Title: SLC49A4 – Solute carrier family 49 member 4, Homo sapiens [Q96SL1]

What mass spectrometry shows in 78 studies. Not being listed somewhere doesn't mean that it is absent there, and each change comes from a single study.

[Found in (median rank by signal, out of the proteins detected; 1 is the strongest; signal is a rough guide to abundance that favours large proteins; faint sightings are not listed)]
• IMR-90 cells	#1000 of 7500 (1 study)
• EA.hy926 cells	#1400 of 7900 (2 studies, 1100 to 1700)
• iPSC-derived macrophages	#1500 of 9100 (1 study)
• A549-ACE2 cells (Homo sapiens with Severe acute respiratory syndrome-related coronavirus)	#2500 of 5700 (1 study)
• gingival fibroblasts (Homo sapiens with Human alphaherpesvirus 1)	#2400 of 5200 (1 study)
• A549-ACE2 cells (Homo sapiens with Severe acute respiratory syndrome coronavirus 2)	#2500 of 5700 (1 study)
• A549-ACE2 cells	#2500 of 5700 (1 study)
• microglia	#2900 of 7200 (1 study)
• NCI-H292 cells	#2800 of 6000 (1 study)
• DKFZ-BT66 cells	#2700 of 5700 (1 study)
• hepatic stellate cells	#3000 of 6400 (1 study)
• 2-cell embryo	#3000 of 6100 (1 study)
• blood outgrowth endothelial cells	#3500 of 8300 (1 study)
• skin	#2600 of 4400 (2 studies, 1900 to 3400)
• PC-3 cells	#3600 of 7200 (2 studies, 3500 to 3600)
• lung endothelial cells	#3900 of 8500 (1 study)
• aortic endothelial cells	#3900 of 8600 (1 study)
• germinal vesicle oocytes	#3300 of 6000 (1 study)
• HUVEC	#4000 of 8500 (1 study)
• fibroblasts	#3900 of 7600 (1 study)
• melanoma cells	#3800 of 7400 (1 study)
• brain endothelial cells	#4100 of 8500 (1 study)
• liver endothelial cells	#4100 of 8400 (1 study)
• U2OS cells	#4200 of 8300 (2 studies, 3500 to 4900)
• cardiac endothelial cells	#4200 of 8400 (1 study)
• kidney endothelial cells	#4300 of 8500 (1 study)
• dermal fibroblasts	#3800 of 6400 (3 studies, 2700 to 4700)
• DKFZ-BT40 cells	#3700 of 5600 (1 study)
• MCF7 cells	#4100 of 6600 (1 study)
• valve interstitial cells	#4400 of 7600 (1 study)
• organotypic epidermis	#4200 of 6700 (1 study)
• blastocyst	#3900 of 5800 (1 study)
• cholangiocytes	#4500 of 7500 (1 study)
• Huh7 cells	#5400 of 10000 (2 studies, 4100 to 6700)
• A549 cells	#4800 of 7800 (4 studies, 3900 to 5300)
• SW480 cells	#4700 of 7500 (2 studies, 3400 to 6100)
• MCF10A cells	#4700 of 7200 (3 studies, 3100 to 5800)
• LPS141 cells	#4500 of 6600 (1 study)
• HEK293 cells	#4800 of 7300 (4 studies, 4200 to 6000)
• endothelial colony forming cells	#5200 of 8300 (1 study)
• N/TERT-1 keratinocytes	#4800 of 6900 (1 study)
• MIA PaCa-2 cells	#5300 of 8600 (1 study)
• lentoid bodies	#5400 of 8700 (1 study)
• COR-L24 cells	#5700 of 8500 (1 study)
• SW1463 cells	#5800 of 8600 (1 study)
• iPSC-derived cardiomyocytes	#6600 of 11000 (1 study)
• PSN1 cells	#6000 of 8900 (1 study)
• HAP1 cells	#6100 of 9000 (2 studies, 5900 to 6200)
• HT-1080 cells	#6100 of 8900 (1 study)

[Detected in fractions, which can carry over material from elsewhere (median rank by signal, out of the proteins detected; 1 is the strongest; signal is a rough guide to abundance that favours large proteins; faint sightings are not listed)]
• A549 cells, late endosomes (Homo sapiens with Influenza A virus)	#95 of 7200 (1 study)
• A549 cells, early endosomes (Homo sapiens with Influenza A virus)	#280 of 7400 (1 study)
• IMR-90 cells, soluble fraction	#750 of 7100 (1 study)
• HEK293T cells, lysosomes	#580 of 2600 (1 study)
• NB-EBC1 cells, plasma membrane	#980 of 5000 (1 study)
• NGP cells, plasma membrane	#1300 of 5500 (1 study)

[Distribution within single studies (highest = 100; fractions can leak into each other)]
• pleura cancer cell lines 100, central nervous system cancer cell lines 81, upper aerodigestive tract cancer cell lines 73, pancreas cancer cell lines 64, down to haematopoietic and lymphoid cancer cell lines 11
• SK-MEL-3 cells 100, G-361 cells 66, SK-MEL-1 cells 47, SH-4 cells 29, down to RPMI-7951 cells 8
• CAL-33 cells 100, SK-N-AS cells 38, Jurkat cells 16, HEK293T cells 14
• fractions of MDA-MB-231 cells: small extracellular vesicles 100, blebbisomes 38, motile vesicles 29, large extracellular vesicles 15

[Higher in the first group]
• gefitinib-resistant HCC827/GR vs parental HCC827 [human HCC827 lung adenocarcinoma cells]: 5.8-fold (n=3)
• LYSET knockout vs wild type [lysosomes purified from human HEK293T cells]: 2.7-fold (n=3)
• day 1 vs day 0 of neuronal differentiation [H9 human embryonic stem cells differentiating into induced neurons by NGN2 induction]: 2.2-fold (n=2)
• day 2 vs day 0 of neuronal differentiation [H9 human embryonic stem cells differentiating into induced neurons by NGN2 induction]: 2.7-fold (n=2)
• day 4 vs day 0 of neuronal differentiation [H9 human embryonic stem cells differentiating into induced neurons by NGN2 induction]: 2.4-fold (n=2)
• day 6 vs day 0 of neuronal differentiation [H9 human embryonic stem cells differentiating into induced neurons by NGN2 induction]: 2.2-fold (n=2); this study has 2 more such comparisons
• day 17 of differentiation vs day 0 [human induced pluripotent stem cells differentiated into keratinocytes in culture]: 2.2-fold (n=5)
• day 4 of differentiation vs day 0 iPSCs [human Ff-I01 iPSCs differentiated into hepatocyte-like cells in 2D culture]: 2.3-fold (n=2)
• day 7 of differentiation vs day 0 iPSCs [human Ff-I01 iPSCs differentiated into hepatocyte-like cells in 2D culture]: 5.5-fold (n=3)
• day 9 of differentiation vs day 0 iPSCs [human Ff-I01 iPSCs differentiated into hepatocyte-like cells in 2D culture]: 6.7-fold (n=3)
• day 11 of differentiation vs day 0 iPSCs [human Ff-I01 iPSCs differentiated into hepatocyte-like cells in 2D culture]: 5.7-fold (n=3); this study has 3 more such comparisons
• MYLIP knockdown vs non-targeting control [lysosomes isolated by Lyso-IP from human K562 CRISPRi cells (total lysosomal extract)]: 1.7-fold (n=3)
• TGF-β1 (10 days) vs untreated [human MCF10A cells]: 1.3-fold (n=2)
• RMC-7977 (168 h) vs DMSO [human PANC-1 pancreatic cancer cells]: 2.1-fold (n=3)
• 10 µM TBBPA vs DMSO (8 days) [in vitro differentiated human SGBS adipocytes]: 1.6-fold (n=4)
• 10 µM TCBPA vs DMSO (8 days) [in vitro differentiated human SGBS adipocytes]: 1.5-fold (n=4)
• differentiation for 10 days vs undifferentiated, wild type [human SH-SY5Y neuroblastoma cells]: 2.4-fold (n=3)
• PMA-differentiated M0 macrophages vs undifferentiated THP-1 monocytes [PMA-differentiated human THP-1 macrophages vs human THP-1 cells]: 3.9-fold (n=3)
• 2% DMSO vs N2B27 medium without DMSO [human naive pluripotent stem cells differentiated in 2D culture toward trophectoderm]: 2-fold

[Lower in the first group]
• 22Rv1 prostate cancer cells vs benign RWPE-1 cells, both in MEM [human 22Rv1 prostate cancer cells vs human RWPE-1 benign prostate epithelial cells]: 3-fold (n=3)
• STIL vs FOXJ1-negative epithelium [laser-microdissected epithelial cells from human fallopian tube lesions and high-grade serous carcinoma]: 3.3-fold (n=8)
• CRISTA (SMIM26) knockout vs scramble control [mitochondria isolated from human HEK293T cells]: 1.6-fold (n=4)
• Torin2 (24 h) vs DMSO [human HMC3 microglial cells]: 2.1-fold (n=3)
• iPSC 201B7 vs parental dermal fibroblasts [human induced pluripotent stem cells 201B7 vs human dermal fibroblasts HDF1388 in culture]: 5.2-fold (n=3)
• day 7 of neuronal differentiation vs undifferentiated iPSCs [human KOLF2.1J iPSCs differentiated into neurons in culture]: 1.5-fold (n=5)
• day 10 of neuronal differentiation vs undifferentiated iPSCs [human KOLF2.1J iPSCs differentiated into neurons in culture]: 1.5-fold (n=5)
• day 14 of neuronal differentiation vs undifferentiated iPSCs [human KOLF2.1J iPSCs differentiated into neurons in culture]: 2.3-fold (n=5)
• day 21 of neuronal differentiation vs undifferentiated iPSCs [human KOLF2.1J iPSCs differentiated into neurons in culture]: 2.3-fold (n=5)
• ATP6V1E1 knockdown vs non-targeting control [lysosomes isolated by Lyso-IP from human K562 CRISPRi cells (total lysosomal extract)]: 1.4-fold (n=3)
• LNCaP prostate cancer cells vs benign RWPE-1 cells, both in MEM [human LNCaP prostate cancer cells vs human RWPE-1 benign prostate epithelial cells]: 2.3-fold (n=3)
• radioresistant OE33R vs parental radiosensitive OE33P [human OE33 oesophageal adenocarcinoma cells]: 1.6-fold (n=4)
• temozolomide for 6 days vs untreated [human U251 glioblastoma cells under continuous temozolomide treatment]: 3.9-fold (n=5)
• temozolomide for 13 days vs untreated [human U251 glioblastoma cells under continuous temozolomide treatment]: 1.5-fold (n=5)

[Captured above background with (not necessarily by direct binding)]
• TMEM192-3xHA vs TMEM192-2xFLAG IP, in parental cells [lysosome immunoprecipitations from human 293T cells expressing tagged TMEM192]: quantified only in PAR HA LysoIP (n=4)
• galectin-9 IP vs isotype IgG IP [anti-galectin-9 immunoprecipitates from human monocyte-derived dendritic cells vs anti-IgG isotype control immunoprecipitates from human monocyte-derived dendritic cells]: quantified only in Gal9 IP (n=3)

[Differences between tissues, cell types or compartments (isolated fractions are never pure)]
• late vs early endosomes, infected without amphotericin B [Homo sapiens A549 cells]: 3.4-fold higher (n=3)
• HBMEC/ciB vs hCMEC/D3 plasma membrane [Homo sapiens plasma membrane]: 1.6-fold lower (n=3)
• hepatic stellate cells vs hepatocytes [Homo sapiens]: 4.5-fold higher (n=3)
• MoVes vs small EVs [extracellular vesicles from human MDA-MB-231 breast cancer cells]: 3.2-fold lower (n=3)

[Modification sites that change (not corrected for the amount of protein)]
• S26 phosphorylation (Q96SL1): 10% serum (10 min) vs untreated [human HaCaT cells]: 3.7-fold higher (n=4)
• S26 phosphorylation (Q96SL1): copanlisib plus subasumstat (24 h) vs vehicle control (24 h) [human pancreatic ductal adenocarcinoma cells]: 2.3-fold higher (n=3)
• S26 phosphorylation (Q96SL1): 10 µM ALGERNON (72 h) vs untreated [human U251 glioblastoma cells]: 1.8-fold lower (n=4)